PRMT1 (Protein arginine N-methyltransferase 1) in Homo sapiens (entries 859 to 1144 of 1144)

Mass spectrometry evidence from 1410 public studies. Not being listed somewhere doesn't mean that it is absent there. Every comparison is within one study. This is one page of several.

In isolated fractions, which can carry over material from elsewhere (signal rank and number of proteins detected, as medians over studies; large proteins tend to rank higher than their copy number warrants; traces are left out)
  H1650 cells, culture medium	#170 of 730 (1 study)
  keratinocytes, integrin adhesion complexes	#240 of 1500 (1 study)
  pancreatic cancer cell lines, cell surface	#390 of 3600 (1 study)
  myotubes, culture medium	#320 of 2500 (1 study)
  MOLM-13 cells, mitochondria	#300 of 2100 (1 study)
  primary NK cells, extracellular vesicles	#280 of 1700 (1 study)
  WI-26 fibroblasts, culture medium	#300 of 2000 (1 study)
  MOLM-14 cells, extracellular vesicles	#360 of 2800 (1 study)
  retina, extracellular vesicles	#240 of 1300 (1 study)
  LS1034 cells, culture medium	#510 of 5700 (1 study)
  retina, lysis buffer extract	#450 of 4400 (1 study)
  SW480 cells, culture medium	#410 of 3700 (2 studies, 350 to 470)
  LNCaP cells, extracellular vesicles	#420 of 3800 (1 study)
  kidney organoids, extracellular matrix	#410 of 3500 (1 study)
  HEK293 cells, chromatin	#460 of 4500 (1 study)
  virions (Zaire ebolavirus with Homo sapiens)	#400 of 3300 (1 study)
  lung cancer cell lines, culture medium	#450 of 4100 (1 study)
  PC-3 cells, extracellular vesicles	#420 of 3600 (1 study)
  pancreatic cancer cell lines, nucleus	#370 of 2800 (1 study)
  K562 cells, NP-40-soluble fraction	#520 of 5400 (1 study)
  HEK293T cells, gel filtration complex fractions	#280 of 1500 (1 study)
  HCT116 cells, extracellular vesicles	#310 of 1800 (1 study)
  fibroblasts, cytosol (Homo sapiens with Murine respirovirus)	#570 of 5900 (1 study)
  RKO cells, culture medium	#350 of 2200 (1 study)
  SW1573 cells, culture medium	#230 of 970 (1 study)
  colorectal cancer cell lines, culture medium	#480 of 4100 (1 study)
  LoVo cells, extracellular vesicles	#340 of 2000 (1 study)
  HIPEC cells, extracellular vesicles	#360 of 2200 (1 study)
  foreskin fibroblasts, nucleus	#520 of 4500 (1 study)
  CD4+ T cells, extracellular vesicles	#250 of 1000 (1 study)
  pancreatic cancer cells, culture medium	#290 of 1300 (1 study)
  BxPC-3 cells, culture medium	#400 of 2600 (1 study)
  SK-OV-3 cells, extracellular vesicles	#270 of 1200 (1 study)
  fibroblasts, culture medium	#330 of 1700 (1 study)
  HS-5 cells, culture medium	#350 of 1900 (1 study)
  endothelial cells, extracellular vesicles	#270 of 1100 (1 study)
  Ewing sarcoma xenograft tumors, plasma membrane (Homo sapiens with Mus musculus)	#350 of 1800 (1 study)
  umbilical vein endothelial cells, mitochondria	#440 of 2900 (1 study)
  16HBE14o- cells, microvesicles (Homo sapiens with Mycobacteroides abscessus)	#550 of 4500 (1 study)
  KM12L4a cells, culture medium	#430 of 2700 (1 study)
  pancreatic cancer stem cells, culture medium	#310 of 1400 (1 study)
  JEG-3 cells, extracellular vesicles (Homo sapiens with Zika virus)	#330 of 1600 (1 study)
  U2OS cells, mitochondria-enriched membranes	#510 of 3900 (1 study)
  breast fibroblasts, extracellular vesicles	#360 of 1900 (1 study)
  H522 cells, culture medium	#300 of 1300 (1 study)
  HaCaT cells, culture medium	#280 of 1100 (1 study)
  LoVo cells, culture medium	#400 of 2100 (1 study)
  HT-29 cells, extracellular vesicles	#420 of 2300 (1 study)
  fibroblasts, cytosol	#690 of 6100 (1 study)
  AC16 cells, extracellular vesicles	#400 of 2000 (1 study)
  COLO 205 cells, culture medium	#430 of 2200 (1 study)
  pancreatic ductal adenocarcinoma cells, secretome	#510 of 3100 (1 study)
  SH-SY5Y cells, extracellular neuromelanin-like granules	#400 of 1900 (1 study)
  KG-1a cells, SMA-resistant membranes	#480 of 2700 (1 study)
  U937 cells, culture medium	#430 of 2100 (1 study)
  neuroblastoma xenograft, plasma membrane	#610 of 4300 (1 study)
  MDA-MB-231 cells, nucleus	#640 of 4600 (1 study)
  EBV B lymphoblastoid cells, cell surface	#490 of 2700 (1 study)
  JEG-3 cells, extracellular vesicles	#380 of 1600 (1 study)
  1411H cells, culture medium	#300 of 990 (1 study)
  HT-29 cells, culture medium	#450 of 2200 (1 study)
  Jurkat cells, extracellular vesicles	#620 of 4100 (2 studies, 230 to 1000)
  HD-MB03 cells, nucleus	#470 of 2200 (1 study)
  foreskin fibroblasts, cytoplasm	#780 of 5900 (1 study)
  myeloma plasma cells, cell surface	#460 of 2000 (1 study)
  HEK293T cells, FUS droplets	#500 of 2400 (1 study)
  PC-3 cells, membranes	#690 of 4600 (1 study)
  Caco-2 cells, culture medium	#480 of 2200 (1 study)
  MDA-MB-231 cells, culture medium	#560 of 3000 (1 study)
  RPE1 cells, DNA-protein cross-links	#490 of 2200 (1 study)
  AMO-1 cells, cell surface	#490 of 2200 (1 study)
  L363 cells, cell surface	#570 of 3000 (1 study)
  HCT116 cells, membranes	#590 of 3100 (2 studies, 430 to 740)
  cancer-associated fibroblasts, culture medium	#680 of 4100 (1 study)
  HEK293T cells, culture medium	#420 of 1600 (1 study)
  keratinocytes, culture medium	#430 of 1600 (1 study)
  PANC-1 cells, culture medium	#570 of 2800 (1 study)
  HEK293 cells, nucleoplasm	#690 of 4000 (1 study)
  MM.1S cells, cell surface	#580 of 2900 (1 study)
  NGP cells, plasma membrane	#800 of 5500 (1 study)
  MCF-7 cells, extracellular vesicles	#500 of 2100 (3 studies, 180 to 530)
  U2OS cells, chromatin	#670 of 3600 (2 studies, 530 to 820)
  breast adipose tissue, extracellular vesicles	#540 of 2300 (1 study)
  iPSC-derived cardiac fibroblast matrix, decellularized extracellular matrix	#860 of 5700 (1 study)
  iPSC-derived cortical neurons, insoluble fraction	#660 of 3200 (1 study)
  LAPC-4 cells, extracellular vesicles	#880 of 5600 (1 study)
  engineered vascular tissue, ECM-enriched extract (guanidine)	#1000 of 7800 (1 study)
  glioblastoma cells, culture medium	#580 of 2300 (2 studies, 500 to 650)
  IMR-90 cells, insoluble fraction	#1000 of 7300 (1 study)
  ASC52telo cells, extracellular vesicles	#740 of 3700 (1 study)
  N/TERT keratinocytes, cell surface	#640 of 2800 (1 study)
  MDA-MB-231 cells, extracellular vesicles	#530 of 1900 (1 study)
  pancreatic stellate cells, culture medium	#560 of 2100 (1 study)
  3D bone model, culture medium	#590 of 2300 (1 study)
  REH cells, cell surface	#600 of 2300 (1 study)
  vascular smooth muscle cells, extracellular vesicles	#780 of 3900 (1 study)
  colorectal cancer organoids, culture medium	#790 of 3700 (1 study)
  SHEP21N cells, membranes	#740 of 3200 (1 study)
  angular gyrus, sarkosyl-insoluble fraction	#1200 of 7500 (1 study)
  NBL-S cells, plasma membrane	#940 of 4800 (1 study)
  RS4;11 cells, cell surface	#700 of 2600 (1 study)
  HEK293 cells, soluble fraction	#890 of 4300 (1 study)
  Huh7 cells, nucleus	#900 of 4200 (1 study)
  KBM-7 cells, chromatin	#790 of 3200 (1 study)
  U2OS cells, microtubule-enriched residue	#750 of 2800 (1 study)
  engineered vascular tissue, soluble extract	#1300 of 8100 (1 study)
  nasal epithelial cells, mucus	#900 of 4000 (1 study)
  HAP1 cells, nucleus	#720 of 2400 (1 study)
  HEK293T cells, lysosomes	#760 of 2600 (1 study)
  bronchial epithelial cells, mucus	#940 of 4000 (1 study)
  umbilical vein endothelial cells, mitochondria (Homo sapiens with Acinetobacter baumannii)	#760 of 2600 (1 study)
  virions (Human betaherpesvirus 5 with Homo sapiens)	#800 of 2800 (1 study)
  retina, RIPA buffer extract	#1100 of 4600 (1 study)
  rhabdomyosarcoma cells, membranes	#1100 of 4500 (1 study)
  MDA-MB-231 cells, membranes	#1200 of 4300 (1 study)
  hippocampus, lysis buffer extract	#1300 of 4300 (1 study)
  IMR-5 cells, plasma membrane	#1300 of 4500 (1 study)
  HEK293 cells, mitochondria	#1600 of 5600 (2 studies, 1200 to 1900)
  spinal cord, synaptoneurosomes	#1600 of 5500 (1 study)
  metastatic melanoma tissue, extracellular vesicles	#1800 of 6000 (1 study)

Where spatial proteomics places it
  cytosol	U2OS cells, HFFF2 cells, HEK293 cells, iNeurons, iPSC-CMs, CFBE41o- cells, A549 cells

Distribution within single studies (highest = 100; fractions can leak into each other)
  liver sinusoidal endothelial cells 100, hepatic stellate cells 99, Kupffer cells 35, hepatocytes 10
  RKO cells 100, induced pluripotent stem cells 52, HT-29 cells 33
  embryonic stem cells 100, embryoid bodies 76, foreskin fibroblasts 56
  EBV B lymphoblastoid cells cell surface 100, REH cells cell surface 80, RS4;11 cells cell surface 54, BEL-1 cells cell surface 46, down to BV-173 cells cell surface 26
  MOLM-13 cells 100, UT-7 cells 94, MV4-11 cells 93, Mono-Mac-6 cells 81, down to SKM-1 cells 29
  SU.86.86 cells 100, KYSE-270 cells 68, COR-L24 cells 41, TT cells 40
  PL45 cells 100, MIA PaCa-2 cells 98, Hs 766T cells 59, AsPC-1 cells 30
  fractions of trophectoderm stem cells: whole 100, extracellular vesicles 37
  HCT116 cells 100, U2OS cells 76, HEK293T cells 64, RPE1 cells 55
  HLF cells 100, Huh7 cells 93, Hep3B cells 92, SNU-182 cells 80, down to SNU-387 cells 41
  NCI-H2030 cells 100, BLM cells 91, SK-MEL-147 cells 91, MCF7 cells 83, down to K562 cells 45
  SW1990 cells 100, MIA PaCa-2 cells 95, Panc 10.05 cells 87, HPAC cells 82, down to AsPC-1 cells 52
  HLF cells 100, Huh7 cells 94, Hep3B cells 93, SNU-182 cells 80, down to SNU-387 cells 41
  NCI-H23 cells culture medium 100, NCI-H1975 cells culture medium 76, NCI-H1437 cells culture medium 44
  GIN31 cells 100, GIN28 cells 92, GIN8 cells 63, astrocytes 47
  GIN28 cells membranes 100, astrocytes membranes 68, GIN31 cells membranes 46, GIN8 cells membranes 37
  PANC-1 cells 100, PANC-1 and stellate cell co-culture 93, pancreatic stellate cells 44
  IGROV1 cells 100, A2780 cells 96, JHOC-5 cells 84, ES-2 cells 80, down to OVSAHO cells 49
  fractions of HEK293T cells: whole 100, microsomes 95, SEC61b-positive ER membrane vesicles 43
  fractions of MDA-MB-231 cells: small extracellular vesicles 100, blebbisomes 52, large extracellular vesicles 41, motile vesicles 37

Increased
  human 22Rv1 prostate cancer cells; PeS-9 (4 µM, 48 h) vs DMSO vehicle: quantified only in PeS-9 48 h (n=3)
  human A549 lung carcinoma cells (lysate); actinomycin D + nutlin-3a vs untreated: 1.6x (n=3)
  primary B cells isolated from human peripheral blood and cultured; EBV infection (2 days) vs uninfected: 1.6x (n=3)
  primary B cells isolated from human peripheral blood and cultured; EBV infection (4 days) vs uninfected: 1.4x (n=3)
  human Caco-2 cells; TNFa-mix vs untreated: 1.8x (n=6)
  primary chronic lymphocytic leukemia B cells from peripheral blood of patients, cultured ex vivo; 48 h after BCR stimulation vs before stimulation: 1.9x (n=6)
  primary chronic lymphocytic leukemia B cells from peripheral blood of patients, cultured ex vivo; 96 h after BCR stimulation vs before stimulation: 2x (n=6)
  formalin-fixed paraffin-embedded tissue from colorectal cancer patients; primary colorectal cancer tumour vs normal colon tissue: 1.6x (n=16)
  colon tissue from colorectal cancer patients; colorectal cancer tumor vs adjacent normal tissue: 1.5x (n=45)
  colorectal adenocarcinoma tissue of colorectal cancer patients vs colonic mucosa of colorectal cancer patients; colorectal adenocarcinoma vs matched benign colonic mucosa: 2.3x (n=15)
  urea-soluble insoluble fraction of human HEK293 cells transfected with huntingtin exon 1 constructs; Httex1 72Q vs Httex1 16Q: 2.4x (n=3)
  human HEK293T cells; cysteine-free medium vs complete medium (24 h): 1.5x (n=4)
  human HEK293T cells; MG132 vs DMSO in cysteine-free medium: 2.8x (n=4)
  human HEK293T cells; MLN4924 vs DMSO in cysteine-free medium: 1.9x (n=4)
  hepatic progenitor cells (day 9 of differentiation) derived from human embryonic stem cells; HNF4A DNA-binding domain deletion vs wild type, at day 9: 1.8x (n=4)
  immature hepatocytes (day 16 of differentiation) derived from human embryonic stem cells; HNF4A DNA-binding domain deletion vs wild type, at day 16: 1.6x (n=4)
  human embryonic stem cell-derived skeletal muscle myotubes (GENEA016 line) differentiated in culture; testosterone, follistatin and myokine cocktail combined vs untreated: 1.8x (n=3)
  human induced pluripotent stem cells 201B7 vs human dermal fibroblasts HDF1388 in culture; iPSC 201B7 vs parental dermal fibroblasts: 2.3x (n=3)
  laser-microdissected inner epidermis (excluding stratum corneum) of human skin biopsies; lesional psoriasis skin vs healthy control skin: 1.6x (n=8)
  small extracellular vesicles from the supernatant of human iPSC-derived astrocytes; TNFα and IL-1β stimulation (14 days) vs unstimulated: 1.7x (n=5)
  human K029A melanoma cells; chronic BRAF-inhibitor resistant vs parental, both DMSO-treated: 1.3x (n=3)
  immortalized human KM155C25 skeletal muscle satellite cells; differentiation day 3 (72 h) vs proliferating myoblasts (day -1): 1.6x (n=3)
  immortalized human KM155C25 skeletal muscle satellite cells; differentiation day 4 (96 h) vs proliferating myoblasts (day -1): 1.7x (n=3)
  liver tissue from patients with hepatocellular carcinoma; hepatocellular carcinoma tumor vs adjacent non-tumor tissue: 2.1x (n=124)
  liver tissue of hepatocellular carcinoma patients; hepatocellular carcinoma tumor vs matched adjacent non-tumor tissue: 1.9x (n=8)
  formalin-fixed paraffin-embedded liver tissue from patients with hepatocellular carcinoma; lymphocyte-rich hepatocellular carcinoma vs adjacent normal tissue: 3.2x (n=13)
  RIPA-soluble protein fraction of human liver tissue; severe alcohol-related hepatitis vs healthy liver: 1.8x (n=11)
  human LNCaP prostate cancer cells vs human RWPE-1 benign prostate epithelial cells; LNCaP prostate cancer cells vs benign RWPE-1 cells, both in MEM: 1.7x (n=3)
  airway cells laser-microdissected from human lung tissue sections; fibrotic uninvolved airways vs non-fibrotic control airways: 1.9x (n=6)
  airway cells laser-microdissected from human lung tissue sections; fibrotic honeycomb airways vs non-fibrotic control airways: 1.8x (n=6)
  early-stage non-small cell lung cancer tumours; squamous cell carcinoma vs adenocarcinoma: 1.3x (n=32)
  IL-2 expanded human MAIT cells isolated from blood and cultured; stimulation (anti-CD3/CD28, IL-12, IL-18, 18 h) vs IL-2 only: 1.7x (n=4)
  extracellular vesicles secreted by human MOLM-14 acute myeloid leukemia cells; 100 nM crenolanib vs DMSO control: 1.4x (n=3)
  extracellular vesicles secreted by human MOLM-14 acute myeloid leukemia cells; 10 nM crenolanib plus 50 nM HPI-1 vs DMSO control: 1.4x (n=3)
  formalin-fixed paraffin-embedded pancreas tissue from people; acinar cell carcinoma vs normal: 1.5x (n=9)
  formalin-fixed paraffin-embedded pancreas tissue from people; pancreatoblastoma vs normal: 2.1x (n=9)
  human induced pluripotent stem cell-derived retinal pigment epithelium monolayers; 12 h after enzymatic dissociation vs undissociated monolayer: 1.5x (n=3)
  human induced pluripotent stem cell-derived retinal pigment epithelium monolayers; 48 h after enzymatic dissociation vs undissociated monolayer: 1.7x (n=3)
  FFPE salivary gland tissue from patients; salivary duct carcinoma vs non-tumoral tissue: 4x (n=3)
  full-thickness skin biopsies from leg wounds of healthy older adults; 2 days after wounding vs 1 day after wounding: 1.4x (n=14)
  full-thickness skin biopsies from leg wounds of healthy older adults; 7 days after wounding vs 1 day after wounding: 1.6x (n=14)
  in vitro stimulated primary human T cells; chronic vs acute stimulation at day 8: 1.5x (n=3)
  urothelial bladder cancer tissue from patients; stage T2-T3 grade 3 vs stage Ta grade 1 tumours: 1.7x (n=6)

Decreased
  angular gyrus of human brain, sarkosyl-insoluble fraction; Alzheimer's disease vs age-matched controls: 1.8x (n=44)
  human bone marrow-derived mesenchymal stromal cells expanded in culture; adipogenic differentiation (14 days) vs undifferentiated: 2.5x (n=5)
  human bone marrow reticulocytes vs human circulating reticulocytes isolated from peripheral blood; bone marrow (immature) reticulocytes vs circulating reticulocytes: quantified only in circulating reticulocytes (n=4)
  human cerebral organoids derived from stem cells; day 25 vs day 0 of differentiation: 1.6x (n=4)
  human cerebral organoids derived from stem cells; day 43 vs day 0 of differentiation: 1.7x (n=4)
  human cerebral organoids derived from stem cells; day 70 vs day 0 of differentiation: 2x (n=4)
  human cerebral organoids derived from stem cells; day 120 vs day 0 of differentiation: 2.2x (n=4)
  differentiated epithelial cells of human colon organoids grown in vitro vs stem cells of human colon organoids grown in vitro; differentiated cells vs stem cells: 1.7x (n=3)
  10-week cortical organoids differentiated from human induced pluripotent stem cells vs human induced pluripotent stem cells (UCLiOO017-A-1 line); cortical organoids (IDMA medium) vs undifferentiated iPSCs: 2x (n=3)
  cultured human cells; STM METTL3 inhibitor vs DMSO: 1.4x (n=4)
  human neocortex-derived neuroepithelial stem cell cultures; 30 days of differentiation vs undifferentiated stem cells: 1.7x (n=3)
  human neocortex-derived neuroepithelial stem cell cultures; 60 days of differentiation vs undifferentiated stem cells: 2x (n=3)
  human neocortex-derived neuroepithelial stem cell cultures; 90 days of differentiation vs undifferentiated stem cells: 3x (n=3)
  human neocortex-derived neuroepithelial stem cell cultures; 120 days of differentiation vs undifferentiated stem cells: 1.7x (n=2)
  conditioned medium of human DiFi colorectal cancer cells; 3D bioreactor vs 2D plate culture, supermeres: 3.3x (n=3)
  embryoid bodies differentiated from human HS980 embryonic stem cells vs human HS980 embryonic stem cells; embryoid body differentiation vs undifferentiated stem cells: 1.3x (n=3)
  FACS-sorted erythroid cells from in vitro differentiation of human CD34+ hematopoietic stem and progenitor cells; polychromatophilic stage vs late basophilic stage: 1.5x (n=4)
  human H1944 lung adenocarcinoma cells grown after hormone deprivation; hydrocortisone (2.75 µM, 48 h) vs vehicle: 1.5x (n=3)
  human HEK293 cells; COX6B1 knockout vs wild type: 1.6x (n=3)
  human HEK293T cells; chronic heat stress 39 °C for 4 days vs 37 °C, wild type: 1.5x (n=3)
  human HEK293T cells; chronic heat stress 39 °C for 4 days vs 37 °C, Hsp90α knockout: 1.5x (n=3)
  human HEK293T cells; chronic heat stress 39 °C for 4 days vs 37 °C, Hsp90β knockout: 2x (n=3)
  lysosomes purified from human HEK293T cells; LYSET knockout vs wild type: 1.9x (n=3)
  human hematopoietic stem cells cultured ex vivo; day 11 vs day 7 of culture: 1.5x (n=4)
  human Huh7 hepatoma cells; MERS-CoV infection (24 h) vs mock: 1.4x (n=3)
  induced hepatocytes differentiated from human iPSCs in culture vs human induced pluripotent stem cells; induced hepatocytes vs iPSCs, both control: 3.2x (n=5)
  human hiPSC-derived Ngn2-induced neurons vs human hiPSCs; Ngn2-induced neurons (18 days) vs hiPSCs: 3.4x (n=2)
  H9 human embryonic stem cells differentiating into induced neurons by NGN2 induction; day 4 vs day 0 of neuronal differentiation: 1.5x (n=2)
  H9 human embryonic stem cells differentiating into induced neurons by NGN2 induction; day 6 vs day 0 of neuronal differentiation: 1.6x (n=2)
  H9 human embryonic stem cells differentiating into induced neurons by NGN2 induction; day 8 vs day 0 of neuronal differentiation: 1.5x (n=2)
  H9 human embryonic stem cells differentiating into induced neurons by NGN2 induction; day 10 vs day 0 of neuronal differentiation: 1.6x (n=2); this study has 2 more such comparisons
  human iPSC-derived NGN2-induced glial-free excitatory neurons (igNeurons) differentiated from iPSCs; 9 days of differentiation vs undifferentiated iPSCs: 3.2x (n=3)
  human iPSC-derived NGN2-induced glial-free excitatory neurons (igNeurons) differentiated from iPSCs; day 40 neurons vs undifferentiated iPSCs: 4.9x (n=3)
  human iPSC-derived cells carrying doxycycline-inducible NGN2, cultured feeder-free; day 7 of neuronal induction vs undifferentiated iPSCs: 1.7x (n=3)
  human iPSC-derived cells carrying doxycycline-inducible NGN2, cultured feeder-free; day 14 of neuronal induction vs undifferentiated iPSCs: 2.1x (n=3)
  human iPSC-derived cardiomyocytes; day 60 vs day 5 of maturation, wild type: 2.9x (n=3)
  human iPSC-derived cardiomyocytes; day 60 vs day 5 of maturation, cTnC D65A mutant: 1.9x (n=3)
  human KOLF2.1J iPSCs differentiated into neurons in culture; day 3 of neuronal differentiation vs undifferentiated iPSCs: 1.5x (n=5)
  human KOLF2.1J iPSCs differentiated into neurons in culture; day 14 of neuronal differentiation vs undifferentiated iPSCs: 1.7x (n=5)
  human KOLF2.1J iPSCs differentiated into neurons in culture; day 21 of neuronal differentiation vs undifferentiated iPSCs: 1.9x (n=5)
  human KOLF2.1J iPSCs differentiated into neurons in culture; day 28 of neuronal differentiation vs undifferentiated iPSCs: 2.5x (n=5)
  human NGN3-inducible iPSC-derived neurons (NGN3m line) differentiated in culture; day 5 vs day 0 of doxycycline-induced NGN3 differentiation: 2.7x (n=3)
  human NGN3-inducible iPSC-derived neurons (NGN3m line) differentiated in culture; day 5 vs day 3 of doxycycline-induced NGN3 differentiation: 1.9x (n=3)
  human Ff-I01 iPSCs differentiated into hepatocyte-like cells in 2D culture; day 4 of differentiation vs day 0 iPSCs: 2x (n=2)
  human Ff-I01 iPSCs differentiated into hepatocyte-like cells in 2D culture; day 7 of differentiation vs day 0 iPSCs: 4.1x (n=3)
  human Ff-I01 iPSCs differentiated into hepatocyte-like cells in 2D culture; day 9 of differentiation vs day 0 iPSCs: 4.5x (n=3)
  human Ff-I01 iPSCs differentiated into hepatocyte-like cells in 2D culture; day 11 of differentiation vs day 0 iPSCs: 4.2x (n=3); this study has 3 more such comparisons
  human jejunal enteroids derived from adult stem cells; apical-out suspension culture vs Matrigel culture, both in differentiation medium for 6 days: 1.7x (n=4)
  human K562 cells with SNORD127 gene inactivated; PMA vs untreated, in SNORD127-inactivated cells: 1.6x (n=3)
  human K562 cells stably transduced with a lentiviral vector; LIN28A overexpression vs empty vector: 1.4x (n=3)
  human LUHMES cells differentiated towards neurons in culture; day 15 of differentiation vs day 0, wild type: 1.6x (n=3)
  human MCF10A cells; TGF-β1 (10 days) vs untreated: 1.3x (n=2)
  WHO grade I meningioma tumour tissue from patients; formalin-fixed paraffin-embedded vs fresh frozen preservation: 1.9x (n=8)
  iPSC-derived neural stem cells from human donors; 3D neurosphere culture vs 2D monolayer culture: 1.7x (n=5)
  hSYN1::dTomato-positive cells FACS-sorted from telencephalic organoids grown from human H9 dual reporter stem cells; day 120 vs day 40 in hSYN1::dTomato+ neurons: 1.4x (n=3)
  human high-grade serous ovarian cancer cells; BCL2 inhibitor (72 h) vs DMSO: 1.7x (n=3)
  human ReNcell neural stem cells differentiated into neurons; day 3 vs day 0 of neuronal induction, 2D culture: 1.6x (n=2)
  human ReNcell neural stem cells differentiated into neurons; day 8 vs day 0 of neuronal induction, 2D culture: 2.4x (n=2)
  human ReNcell neural stem cells differentiated into neurons; day 18 vs day 0 of neuronal induction, 2D culture: 2.1x (n=2)
  human ReNcell neural stem cells differentiated into neurons; day 3 vs day 0 of neuronal induction, 3D culture: 1.6x (n=2); this study has 2 more such comparisons
  human SH-SY5Y neuroblastoma cells; differentiated vs undifferentiated, wild type: 2.3x (n=3)
  human SH-SY5Y neuroblastoma cells; retinoic acid in 10% FBS for 6 days vs undifferentiated: 2.8x (n=3)
  human SH-SY5Y neuroblastoma cells; retinoic acid then retinoic acid plus TPA in 10% FBS for 6 days vs undifferentiated: 3x (n=3)
  human SH-SY5Y neuroblastoma cells; retinoic acid in 3% FBS for 6 days vs undifferentiated: 1.9x (n=3)
  human SH-SY5Y neuroblastoma cells; retinoic acid then retinoic acid plus TPA in 3% FBS for 6 days vs undifferentiated: 1.7x (n=3)
  human SW620 colorectal adenocarcinoma cells vs human SW480 colorectal adenocarcinoma cells; SW620 vs SW480 cells: 1.6x (n=3)
  formalin-fixed paraffin-embedded testis biopsies from men with azoospermia; hypospermatogenesis vs obstructive azoospermia with normal spermatogenesis: 1.7x (n=9)
  formalin-fixed paraffin-embedded testis biopsies from men with azoospermia; Sertoli cell only syndrome vs obstructive azoospermia with normal spermatogenesis: 2.2x (n=9)
  PMA-differentiated human THP-1 macrophages vs human THP-1 cells; PMA-differentiated M0 macrophages vs undifferentiated THP-1 monocytes: 1.6x (n=3)
  human naive pluripotent stem cells differentiated in 2D culture toward trophectoderm; 2% DMSO vs N2B27 medium without DMSO: 1.6x
  tumour interstitial fluid from human skin tumour biopsies; squamous cell carcinoma vs basal cell carcinoma: 2x (n=7)
  secreted proteins in culture medium of human WI-26 fibroblasts; GRASP55 knockout vs wild type: 1.7x (n=4)

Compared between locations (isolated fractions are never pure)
  Homo sapiens; embryonal carcinoma cells vs foreskin fibroblasts: 1.8x higher (n=3)
  Homo sapiens; primary adipocytes vs stromal vascular fraction: 1.7x lower (n=7)
  Homo sapiens; blood outgrowth endothelial cells vs umbilical vein endothelial cells, both untreated: 1.7x lower (n=3)
  archival FFPE triple-negative breast cancer tissue, laser-microdissected cellular neighborhoods; immune-enriched vs tumor-enriched cellular neighborhood: 1.8x lower (n=4)
  Homo sapiens cardiac progenitor cells extracellular vesicles; P1 subpopulation vs unfractionated bulk sEVs: 2.3x lower (n=4)
  small extracellular vesicles from human cardiac progenitor cell cultures, SEC-separated; P1 vs P2 subpopulation: 2.4x lower (n=4)
  conditioned medium of human DiFi colorectal cancer cells; supermeres vs extracellular vesicle pellet, 2D culture: 2.4x lower (n=3)
  conditioned medium of human DiFi colorectal cancer cells; supermeres vs extracellular vesicle pellet, 3D culture: 4.4x lower (n=3)
  laser-capture microdissected formalin-fixed lung tissue from humans; epithelium overlying fibroblastic foci vs IPF alveoli: 2.7x higher (n=11)
  Homo sapiens; foreskin fibroblasts vs H9 embryonic stem cells: 1.6x lower (n=3)
  Homo sapiens; foreskin fibroblasts vs HS980 embryonic stem cells: 1.8x lower (n=3)
  Homo sapiens foreskin fibroblasts; nuclear vs cytoplasmic fraction, mock-infected: 2x higher (n=3)
  FFPE IDH-wild-type glioblastoma tissue sections; red HAVOC partition vs bulk section: 1.6x higher (n=3)
  Homo sapiens; immortalized HCMEC/D3 cells vs primary HBMVEC: 1.9x lower (n=3)
  Homo sapiens; hepatic stellate cells vs hepatocytes: 9.7x higher (n=3)
  Homo sapiens; HT-29 cells vs iPSCs: 1.5x lower (n=3)
  Homo sapiens; liver sinusoidal endothelial cells vs hepatocytes: 10x higher (n=3)
  Homo sapiens; low-density vs normal-density neutrophils, both from G-CSF-treated donors: 2x higher (n=6)
  Homo sapiens; low-density vs normal-density neutrophils, both after surgery: 5.7x higher (n=4)
  extracellular vesicles from human MDA-MB-231 breast cancer cells; MoVes vs small EVs: 2.6x lower (n=3)
  Homo sapiens; monocytes vs CD8+ T cells: 1.8x lower (n=4)
  human neural stem cells; nucleus vs cytosol: 1.6x lower (n=4)
  Homo sapiens; PC3 vs 22RV1 cells, both vehicle controls in full medium: 2.5x higher (n=2)
  Homo sapiens; RKO cells vs iPSCs: 1.9x higher (n=3)
  human SW480 colorectal cancer cells; small extracellular vesicles vs cell lysate: 7.4x lower (n=3)
  human SW480 colorectal cancer cells; large extracellular vesicles vs cell lysate: 6.7x lower (n=3)
  human SW620 colorectal cancer cells; small membrane-bound remnants vs cell lysate: 5.3x lower (n=3)
  Homo sapiens trophectoderm stem cells; extracellular vesicles vs whole cell lysate: 2.5x lower (n=6)

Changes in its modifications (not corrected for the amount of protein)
  S121 phosphorylation (Q99873): human ML-1 cells; 10% serum (10 min) vs untreated: 17x higher (n=4)
  Y199 phosphotyrosine (Q99873): orthotopic xenograft tumours of human HPAF-II pancreatic cancer cells in NSG mice; ETC-159 (56 h) vs vehicle: 1.8x lower (n=5)